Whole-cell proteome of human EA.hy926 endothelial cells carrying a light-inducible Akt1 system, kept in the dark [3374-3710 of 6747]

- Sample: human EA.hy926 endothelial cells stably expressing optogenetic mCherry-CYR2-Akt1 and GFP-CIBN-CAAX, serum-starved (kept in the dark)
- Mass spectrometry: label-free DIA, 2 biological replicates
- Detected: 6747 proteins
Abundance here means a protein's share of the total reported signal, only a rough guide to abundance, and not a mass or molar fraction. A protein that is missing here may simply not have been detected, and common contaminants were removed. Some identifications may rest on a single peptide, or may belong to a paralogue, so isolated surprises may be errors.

gene_name	accession	protein	abundance (ppm)
CDS2	O95674	Phosphatidate cytidylyltransferase 2	36
GDAP1	Q8TB36	Ganglioside-induced differentiation-associated protein 1	36
WASHC4	Q2M389	WASH complex subunit 4	36
BID	P55957	BH3-interacting domain death agonist	36
STEEP1	Q9H5V9	STING ER exit protein	36
FLYWCH1	Q4VC44	FLYWCH-type zinc finger-containing protein 1	36
SEC23B	Q15437	Protein transport protein Sec23B	36
EMC7	Q9NPA0	Endoplasmic reticulum membrane protein complex subunit 7	36
CREB1	P16220	Cyclic AMP-responsive element-binding protein 1	36
TSR2	Q969E8	Pre-rRNA-processing protein TSR2 homolog	36
DUSP12	Q9UNI6	Dual specificity protein phosphatase 12	36
DDX10	Q13206	Probable ATP-dependent RNA helicase DDX10	36
CDH2	P19022	Cadherin-2	36
DOCK10	Q96BY6	Dedicator of cytokinesis protein 10	36
EXOC6B	Q9Y2D4	Exocyst complex component 6B	36
ZNF598	Q86UK7	E3 ubiquitin-protein ligase ZNF598	36
NFKB1	P19838	Nuclear factor NF-kappa-B p105 subunit	36
C8orf33	Q9H7E9	UPF0488 protein C8orf33	36
RHOF	Q9HBH0	Rho-related GTP-binding protein RhoF	36
H6PD	O95479	GDH/6PGL endoplasmic bifunctional protein	36
ERI1	Q8IV48	3'-5' exoribonuclease 1	36
LSS	P48449	Lanosterol synthase	36
RIDA	P52758	2-iminobutanoate/2-iminopropanoate deaminase	36
DPYD	Q12882	Dihydropyrimidine dehydrogenase [NADP(+)]	36
ORC2	Q13416	Origin recognition complex subunit 2	36
CREBBP	Q92793	CREB-binding protein	36
SYAP1	Q96A49	Synapse-associated protein 1	36
SPECC1L	Q69YQ0	Cytospin-A	36
INTS7	Q9NVH2	Integrator complex subunit 7	36
MRPS30	Q9NP92	Large ribosomal subunit protein mL65	36
TSC22D3	Q99576	TSC22 domain family protein 3	36
TRIP4	Q15650	Activating signal cointegrator 1	36
SLFN11	Q7Z7L1	Schlafen family member 11	36
TERF2	Q15554	Telomeric repeat-binding factor 2	36
SEC61G	P60059	Protein transport protein Sec61 subunit gamma	36
ECM1	Q16610	Extracellular matrix protein 1	36
TFB2M	Q9H5Q4	Dimethyladenosine transferase 2, mitochondrial	36
CCDC9	Q9Y3X0	Coiled-coil domain-containing protein 9	36
NXT2	Q9NPJ8	NTF2-related export protein 2	35
COX7A2L	O14548	Cytochrome c oxidase subunit 7A2-like, mitochondrial	35
NMRAL1	Q9HBL8	NmrA-like family domain-containing protein 1	35
RAPGEF1	Q13905	Rap guanine nucleotide exchange factor 1	35
METTL14	Q9HCE5	N(6)-adenosine-methyltransferase non-catalytic subunit METTL14	35
GOLGA2	Q08379	Golgin subfamily A member 2	35
STRN4	Q9NRL3	Striatin-4	35
PUS1	Q9Y606	Pseudouridylate synthase 1 homolog	35
GNG11	P61952	Guanine nucleotide-binding protein G(I)/G(S)/G(O) subunit gamma-11	35
CROT	Q9UKG9	Peroxisomal carnitine O-octanoyltransferase	35
SUGP1	Q8IWZ8	SURP and G-patch domain-containing protein 1	35
SMG8	Q8ND04	Nonsense-mediated mRNA decay factor SMG8	35
ATXN3	P54252	Ataxin-3	35
MYL1/MYL3	P05976	Myosin light chain 1/3, skeletal muscle isoform	35
PUS7	Q96PZ0	Pseudouridylate synthase 7 homolog	35
P3H3	Q8IVL6	Prolyl 3-hydroxylase 3	35
NDUFA12	Q9UI09	NADH dehydrogenase [ubiquinone] 1 alpha subcomplex subunit 12	35
SEC11C	Q9BY50	Signal peptidase complex catalytic subunit SEC11C	35
MEAK7	Q6P9B6	MTOR-associated protein MEAK7	35
LMAN2L	Q9H0V9	VIP36-like protein	35
ARMC10	Q8N2F6	Armadillo repeat-containing protein 10	35
DLGAP4	Q9Y2H0	Disks large-associated protein 4	35
TLE4	Q04727	Transducin-like enhancer protein 4	35
PIWIL3	Q7Z3Z3	Piwi-like protein 3	35
PIGU	Q9H490	GPI-anchor transamidase component PIGU	35
MIEN1	Q9BRT3	Migration and invasion enhancer 1	35
SLC16A1	P53985	Monocarboxylate transporter 1	35
RABAC1	Q9UI14	Prenylated Rab acceptor protein 1	35
SPARC	P09486	SPARC	35
TBCC	Q15814	Tubulin-specific chaperone C	35
FXN	Q16595	Frataxin, mitochondrial	35
ZGPAT	Q8N5A5	Zinc finger CCCH-type with G patch domain-containing protein	35
AKAP8	O43823	A-kinase anchor protein 8	35
ATP5MF	P56134	ATP synthase F(0) complex subunit f, mitochondrial	35
LTBP4	Q8N2S1	Latent-transforming growth factor beta-binding protein 4	35
RALGAPB	Q86X10	Ral GTPase-activating protein subunit beta	35
NDE1	Q9NXR1	Nuclear distribution protein nudE homolog 1	35
QSOX1	O00391	Sulfhydryl oxidase 1	35
MICALL1	Q8N3F8	MICAL-like protein 1	35
CHAF1B	Q13112	Chromatin assembly factor 1 subunit B	35
RCOR1	Q9UKL0	REST corepressor 1	35
SDF2L1	Q9HCN8	Stromal cell-derived factor 2-like protein 1	35
KDM3B	Q7LBC6	Lysine-specific demethylase 3B	35
LLGL1	Q15334	Lethal(2) giant larvae protein homolog 1	35
NOP53	Q9NZM5	Ribosome biogenesis protein NOP53	34
ITPRID2	P28290	Protein ITPRID2	34
GTF3C2	Q8WUA4	General transcription factor 3C polypeptide 2	34
MAFF	Q9ULX9	Transcription factor MafF	34
ZFP91	Q96JP5	E3 ubiquitin-protein ligase ZFP91	34
ALG1	Q9BT22	Chitobiosyldiphosphodolichol beta-mannosyltransferase	34
INTS1	Q8N201	Integrator complex subunit 1	34
COX16	Q9P0S2	Cytochrome c oxidase assembly protein COX16 homolog, mitochondrial	34
PTRH1	Q86Y79	Peptidyl-tRNA hydrolase	34
GTF2H3	Q13889	General transcription factor IIH subunit 3	34
COMMD10	Q9Y6G5	COMM domain-containing protein 10	34
RLIG1	Q8N999	RNA ligase 1	34
PAF1	Q8N7H5	RNA polymerase II-associated factor 1 homolog	34
ABLIM1	O14639	Actin-binding LIM protein 1	34
CLCN7	P51798	H(+)/Cl(-) exchange transporter 7	34
TIMM23/TIMM23B	O14925	Mitochondrial import inner membrane translocase subunit Tim23	34
RBM7	Q9Y580	RNA-binding protein 7	34
PLSCR4	Q9NRQ2	Phospholipid scramblase 4	34
SCRN3	Q0VDG4	Secernin-3	34
AKAP1	Q92667	A-kinase anchor protein 1, mitochondrial	34
RPL7L1	Q6DKI1	Ribosomal protein uL30-like	34
DDX54	Q8TDD1	ATP-dependent RNA helicase DDX54	34
POGLUT1	Q8NBL1	Protein O-glucosyltransferase 1	34
NLRP1	Q9C000	NACHT, LRR and PYD domains-containing protein 1	34
AFG2A	Q8NB90	ATPase family gene 2 protein homolog A	34
POLE	Q07864	DNA polymerase epsilon catalytic subunit A	34
MNAT1	P51948	CDK-activating kinase assembly factor MAT1	34
BTD	P43251	Biotinidase	34
NIT1	Q86X76	Deaminated glutathione amidase	34
CASKIN2	Q8WXE0	Caskin-2	34
CDK12	Q9NYV4	Cyclin-dependent kinase 12	34
SMURF2	Q9HAU4	E3 ubiquitin-protein ligase SMURF2	34
RAB23	Q9ULC3	Ras-related protein Rab-23	34
CALCOCO1	Q9P1Z2	Calcium-binding and coiled-coil domain-containing protein 1	34
MAPKAPK3	Q16644	MAP kinase-activated protein kinase 3	34
TEX264	Q9Y6I9	Testis-expressed protein 264	34
RAB8A	P61006	Ras-related protein Rab-8A	34
EXOC1	Q9NV70	Exocyst complex component 1	34
CUL1	Q13616	Cullin-1	34
NOL10	Q9BSC4	Nucleolar protein 10	34
RAB11FIP5	Q9BXF6	Rab11 family-interacting protein 5	34
IRF3	Q14653	Interferon regulatory factor 3	34
GOLPH3	Q9H4A6	Golgi phosphoprotein 3	34
SPART	Q8N0X7	Spartin	34
XPO4	Q9C0E2	Exportin-4	34
HS2ST1	Q7LGA3	Heparan sulfate 2-O-sulfotransferase 1	34
NIPSNAP1	Q9BPW8	Protein NipSnap homolog 1	34
RABGGTB	P53611	Geranylgeranyl transferase type-2 subunit beta	34
POLR2H	P52434	DNA-directed RNA polymerases I, II, and III subunit RPABC3	34
WDR11	Q9BZH6	WD repeat-containing protein 11	34
SLC1A5	Q15758	Neutral amino acid transporter B(0)	34
FCHO2	Q0JRZ9	F-BAR domain only protein 2	34
UBE2S	Q16763	Ubiquitin-conjugating enzyme E2 S	34
COMMD8	Q9NX08	COMM domain-containing protein 8	34
MKRN2	Q9H000	E3 ubiquitin-protein ligase makorin-2	34
MYO1E	Q12965	Unconventional myosin-Ie	34
MLH1	P40692	DNA mismatch repair protein Mlh1	34
NRF1	Q16656	Nuclear respiratory factor 1	34
TAF7	Q15545	Transcription initiation factor TFIID subunit 7	34
AFDN	P55196	Afadin	34
HMGN4	O00479	High mobility group nucleosome-binding domain-containing protein 4	34
BACC1	Q8IXM2	BPTF-associated chromatin complex component 1	33
COG7	P83436	Conserved oligomeric Golgi complex subunit 7	33
ZMIZ1	Q9ULJ6	Zinc finger MIZ domain-containing protein 1	33
GUK1	Q16774	Guanylate kinase	33
DCAF8	Q5TAQ9	DDB1- and CUL4-associated factor 8	33
SRPK1	Q96SB4	SRSF protein kinase 1	33
ACOT8	O14734	Acyl-coenzyme A thioesterase 8	33
UBQLN4	Q9NRR5	Ubiquilin-4	33
TMEM230	Q96A57	Transmembrane protein 230	33
BPHL	Q86WA6	Serine hydrolase BPHL	33
VAMP7	P51809	Vesicle-associated membrane protein 7	33
NCLN	Q969V3	BOS complex subunit NCLN	33
CTCF	P49711	Transcriptional repressor CTCF	33
C1orf122	Q6ZSJ8	Uncharacterized protein C1orf122	33
ARHGEF7	Q14155	Rho guanine nucleotide exchange factor 7	33
SUGP2	Q8IX01	SURP and G-patch domain-containing protein 2	33
KIAA1671	Q9BY89	Uncharacterized protein KIAA1671	33
GTF3C5	Q9Y5Q8	General transcription factor 3C polypeptide 5	33
PPP3R1	P63098	Calcineurin subunit B type 1	33
GHDC	Q8N2G8	GH3 domain-containing protein	33
NCOR2	Q9Y618	Nuclear receptor corepressor 2	33
DGLUCY	Q7Z3D6	D-glutamate cyclase, mitochondrial	33
STX18	Q9P2W9	Syntaxin-18	33
MARCHF5	Q9NX47	E3 ubiquitin-protein ligase MARCHF5	33
ASF1A	Q9Y294	Histone chaperone ASF1A	33
VPS45	Q9NRW7	Vacuolar protein sorting-associated protein 45	33
APLP2	Q06481	Amyloid beta precursor like protein 2	33
TTC9C	Q8N5M4	Tetratricopeptide repeat protein 9C	33
CCDC12	Q8WUD4	Coiled-coil domain-containing protein 12	33
CDK5RAP1	Q96SZ6	Mitochondrial tRNA methylthiotransferase CDK5RAP1	33
STK4	Q13043	Serine/threonine-protein kinase 4	33
SRGN	P10124	Serglycin	33
SGSH	P51688	N-sulphoglucosamine sulphohydrolase	33
OSBPL10	Q9BXB5	Oxysterol-binding protein-related protein 10	33
WDR55	Q9H6Y2	WD repeat-containing protein 55	33
SAMD1	Q6SPF0	Sterile alpha motif domain-containing protein 1	33
SNX15	Q9NRS6	Sorting nexin-15	33
CUX1	P39880	Homeobox protein cut-like 1	33
SRGAP1	Q7Z6B7	SLIT-ROBO Rho GTPase-activating protein 1	33
SERINC3	Q13530	Serine incorporator 3	33
IRAK2	O43187	Interleukin-1 receptor-associated kinase-like 2	33
TRMT1	Q9NXH9	tRNA (guanine(26)-N(2))-dimethyltransferase	33
CYSTM1	Q9H1C7	Cysteine-rich and transmembrane domain-containing protein 1	33
PRORP	O15091	Mitochondrial ribonuclease P catalytic subunit	33
GNB4	Q9HAV0	Guanine nucleotide-binding protein subunit beta-4	33
TOM1L2	Q6ZVM7	TOM1-like protein 2	33
CHMP7	Q8WUX9	Charged multivesicular body protein 7	33
IFIT1	P09914	Antiviral innate immune response effector IFIT1	33
EXOSC5	Q9NQT4	Exosome complex component RRP46	33
PPIC	P45877	Peptidyl-prolyl cis-trans isomerase C	33
XRN1	Q8IZH2	5'-3' exoribonuclease 1	33
RCC1L	Q96I51	RCC1-like G exchanging factor-like protein	33
NUDT16	Q96DE0	U8 snoRNA-decapping enzyme	33
SZRD1	Q7Z422	SUZ RNA-binding domain-containing	32
TRIP11	Q15643	Thyroid receptor-interacting protein 11	32
CCZ1B/CCZ1	P86790	Vacuolar fusion protein CCZ1 homolog B	32
SLBP	Q14493	Histone RNA hairpin-binding protein	32
DHRS9	Q9BPW9	Dehydrogenase/reductase SDR family member 9	32
MLLT1	Q03111	Protein ENL	32
CETN2	P41208	Centrin-2	32
MBD2	Q9UBB5	Methyl-CpG-binding domain protein 2	32
ACSF3	Q4G176	Malonate--CoA ligase ACSF3, mitochondrial	32
IRF2BP1	Q8IU81	Interferon regulatory factor 2-binding protein 1	32
TRIML2	Q8N7C3	Probable E3 ubiquitin-protein ligase TRIML2	32
SYNJ2	O15056	Synaptojanin-2	32
MED16	Q9Y2X0	Mediator of RNA polymerase II transcription subunit 16	32
TMTC3	Q6ZXV5	Protein O-mannosyl-transferase TMTC3	32
PDCL	Q13371	Phosducin-like protein	32
KCTD5	Q9NXV2	BTB/POZ domain-containing protein KCTD5	32
PVR	P15151	Poliovirus receptor	32
GOLGA3	Q08378	Golgin subfamily A member 3	32
SHKBP1	Q8TBC3	SH3KBP1-binding protein 1	32
NDUFA3	O95167	NADH dehydrogenase [ubiquinone] 1 alpha subcomplex subunit 3	32
MECR	Q9BV79	Enoyl-[acyl-carrier-protein] reductase, mitochondrial	32
RSL24D1	Q9UHA3	Probable ribosome biogenesis protein RLP24	32
CCDC25	Q86WR0	Coiled-coil domain-containing protein 25	32
SCARF1	Q14162	Scavenger receptor class F member 1	32
MRPS35	P82673	Small ribosomal subunit protein mS35	32
TNPO3	Q9Y5L0	Transportin-3	32
YIPF3	Q9GZM5	Protein YIPF3	32
FLOT1	O75955	Flotillin-1	32
MYO9B	Q13459	Unconventional myosin-IXb	32
FLOT2	Q14254	Flotillin-2	32
EIF1AD	Q8N9N8	Probable RNA-binding protein EIF1AD	32
CISD1	Q9NZ45	CDGSH iron-sulfur domain-containing protein 1	32
DDI2	Q5TDH0	Protein DDI1 homolog 2	32
PPP2R5C	Q13362	Serine/threonine-protein phosphatase 2A 56 kDa regulatory subunit gamma isoform	32
STK26	Q9P289	Serine/threonine-protein kinase 26	32
DTX3L	Q8TDB6	E3 ubiquitin-protein ligase DTX3L	32
CDC16	Q13042	Cell division cycle protein 16 homolog	32
MPHOSPH10	O00566	U3 small nucleolar ribonucleoprotein protein MPP10	32
RDH13	Q8NBN7	Retinol dehydrogenase 13	32
AASS	Q9UDR5	Alpha-aminoadipic semialdehyde synthase, mitochondrial	32
GNL3L	Q9NVN8	Guanine nucleotide-binding protein-like 3-like protein	32
SEMA6B	Q9H3T3	Semaphorin-6B	32
PPM1B	O75688	Protein phosphatase 1B	32
GSDMA	Q96QA5	Gasdermin-A	32
TUBGCP2	Q9BSJ2	Gamma-tubulin complex component 2	32
BIN3	Q9NQY0	Bridging integrator 3	32
SPDL1	Q96EA4	Protein Spindly	32
LEO1	Q8WVC0	RNA polymerase-associated protein LEO1	32
LOXL2	Q9Y4K0	Lysyl oxidase homolog 2	32
COQ5	Q5HYK3	2-methoxy-6-polyprenyl-1,4-benzoquinol methylase, mitochondrial	32
NRP2	O60462	Neuropilin-2	32
ORMDL2	Q53FV1	ORM1-like protein 2	32
RAD51C	O43502	DNA repair protein RAD51 homolog 3	31
SAAL1	Q96ER3	Protein SAAL1	31
AURKB	Q96GD4	Aurora kinase B	31
PIP4P1	Q86T03	Type 1 phosphatidylinositol 4,5-bisphosphate 4-phosphatase	31
CD58	P19256	Lymphocyte function-associated antigen 3	31
SLC25A10	Q9UBX3	Mitochondrial dicarboxylate carrier	31
PIH1D1	Q9NWS0	PIH1 domain-containing protein 1	31
ARID1A	O14497	AT-rich interactive domain-containing protein 1A	31
PIGS	Q96S52	GPI-anchor transamidase component PIGS	31
GPN1	Q9HCN4	GPN-loop GTPase 1	31
CTU1	Q7Z7A3	Cytoplasmic tRNA 2-thiolation protein 1	31
ALDH1L2	Q3SY69	Mitochondrial 10-formyltetrahydrofolate dehydrogenase	31
CCDC9B	Q6ZUT6	Coiled-coil domain-containing protein 9B	31
MEF2C	Q06413	Myocyte-specific enhancer factor 2C	31
ATG4A	Q8WYN0	Cysteine protease ATG4A	31
ITSN1	Q15811	Intersectin-1	31
URB2	Q14146	Unhealthy ribosome biogenesis protein 2 homolog	31
SEC62	Q99442	Translocation protein SEC62	31
GNB1L	Q9BYB4	Guanine nucleotide-binding protein subunit beta-like protein 1	31
LRRC8C	Q8TDW0	Volume-regulated anion channel subunit LRRC8C	31
XYLB	O75191	Xylulose kinase	31
ZFP36L1	Q07352	mRNA decay activator protein ZFP36L1	31
KNTC1	P50748	Kinetochore-associated protein 1	31
CLASP2	O75122	CLIP-associating protein 2	31
LRRC57	Q8N9N7	Leucine-rich repeat-containing protein 57	31
AK6	Q9Y3D8	Adenylate kinase isoenzyme 6	31
LTN1	O94822	E3 ubiquitin-protein ligase listerin	31
EXOC3	O60645	Exocyst complex component 3	31
HDAC6	Q9UBN7	Protein deacetylase HDAC6	31
TMA16	Q96EY4	Translation machinery-associated protein 16	31
FNTB	P49356	Protein farnesyltransferase subunit beta	31
MSI2	Q96DH6	RNA-binding protein Musashi homolog 2	31
NUP160	Q12769	Nuclear pore complex protein Nup160	31
SERF2	P84101	Small EDRK-rich factor 2	31
DDRGK1	Q96HY6	DDRGK domain-containing protein 1	31
UQCC1	Q9NVA1	Ubiquinol-cytochrome c reductase complex assembly factor 1	31
AACS	Q86V21	Acetoacetyl-CoA synthetase	31
WIZ	O95785	Protein Wiz	31
PTPN12	Q05209	Tyrosine-protein phosphatase non-receptor type 12	31
DENND3	A2RUS2	DENN domain-containing protein 3	31
MED14	O60244	Mediator of RNA polymerase II transcription subunit 14	31
BCKDHB	P21953	2-oxoisovalerate dehydrogenase subunit beta, mitochondrial	31
SDC4	P31431	Syndecan-4	31
ARMT1	Q9H993	Damage-control phosphatase ARMT1	31
DCUN1D4	Q92564	DCN1-like protein 4	31
MTARC2	Q969Z3	Mitochondrial amidoxime reducing component 2	31
WDFY3	Q8IZQ1	WD repeat and FYVE domain-containing protein 3	31
VPS72	Q15906	Vacuolar protein sorting-associated protein 72 homolog	31
CCDC97	Q96F63	Coiled-coil domain-containing protein 97	31
TNS1	Q9HBL0	Tensin-1	31
NT5C3A	Q9H0P0	Cytosolic 5'-nucleotidase 3A	31
CNIH4	Q9P003	Protein cornichon homolog 4	31
TBL2	Q9Y4P3	Transducin beta-like protein 2	31
ATG5	Q9H1Y0	Autophagy protein 5	31
LTV1	Q96GA3	Protein LTV1 homolog	30
DIPK2A	Q8NDZ4	Divergent protein kinase domain 2A	30
TRIAP1	O43715	TP53-regulated inhibitor of apoptosis 1	30
SNX9	Q9Y5X1	Sorting nexin-9	30
MED17	Q9NVC6	Mediator of RNA polymerase II transcription subunit 17	30
BMS1	Q14692	Ribosome biogenesis protein BMS1 homolog	30
NMT2	O60551	Glycylpeptide N-tetradecanoyltransferase 2	30
MEF2D	Q14814	Myocyte-specific enhancer factor 2D	30
UTP14A	Q9BVJ6	U3 small nucleolar RNA-associated protein 14 homolog A	30
TFCP2	Q12800	Alpha-globin transcription factor CP2	30
MRPS14	O60783	Small ribosomal subunit protein uS14m	30
CORO7	P57737	Coronin-7	30
RPP14	O95059	Ribonuclease P protein subunit p14	30
TRIO	O75962	Triple functional domain protein	30
RNF25	Q96BH1	E3 ubiquitin-protein ligase RNF25	30
FDX1	P10109	Adrenodoxin, mitochondrial	30
CMTM6	Q9NX76	CKLF-like MARVEL transmembrane domain-containing protein 6	30
NOB1	Q9ULX3	RNA-binding protein NOB1	30
NR3C1	P04150	Glucocorticoid receptor	30
EXOG	Q9Y2C4	Nuclease EXOG, mitochondrial	30
KEAP1	Q14145	Kelch-like ECH-associated protein 1	30
SETD7	Q8WTS6	Histone-lysine N-methyltransferase SETD7	30
PCDH1	Q08174	Protocadherin-1	30
CAMK1	Q14012	Calcium/calmodulin-dependent protein kinase type 1	30
CCN2	P29279	CCN family member 2	30
DHODH	Q02127	Dihydroorotate dehydrogenase (quinone), mitochondrial	30
ATM	Q13315	Serine-protein kinase ATM	30
TFB1M	Q8WVM0	Dimethyladenosine transferase 1, mitochondrial	30
NCAPG2	Q86XI2	Condensin-2 complex subunit G2	30
MRPS33	Q9Y291	Small ribosomal subunit protein mS33	30
HECTD3	Q5T447	E3 ubiquitin-protein ligase HECTD3	30
BRD3	Q15059	Bromodomain-containing protein 3	30
ZDHHC13	Q8IUH4	Palmitoyltransferase ZDHHC13	30
PPFIA1	Q13136	Liprin-alpha-1	30
PNKD	Q8N490	Probable thioesterase PNKD	30